== Pre-mRNA-splicing factor CLF1 (CLF1) in Saccharomyces cerevisiae ==

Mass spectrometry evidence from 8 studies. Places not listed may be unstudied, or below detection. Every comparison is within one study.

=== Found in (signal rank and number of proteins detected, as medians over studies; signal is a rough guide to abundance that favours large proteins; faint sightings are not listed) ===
• cultured cells; rank 2800 of 4200 (5 studies, 1500 to 3000)

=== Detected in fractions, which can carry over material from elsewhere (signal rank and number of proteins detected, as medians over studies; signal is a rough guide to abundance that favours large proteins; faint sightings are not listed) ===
• cultured cells, chromatin; rank 860 of 4600 (1 study)

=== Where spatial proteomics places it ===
• nucleus; yeast cells

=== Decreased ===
• nitrogen limitation (C/N 30) vs carbon limitation [Saccharomyces cerevisiae chemostat cultures at dilution rate 0.2 per hour]: 1.5× (n=2)
• nitrogen limitation (C/N 50) vs carbon limitation [Saccharomyces cerevisiae chemostat cultures at dilution rate 0.2 per hour]: 1.7× (n=2)
• nitrogen limitation (C/N 115) vs carbon limitation [Saccharomyces cerevisiae chemostat cultures at dilution rate 0.2 per hour]: 1.7× (n=2)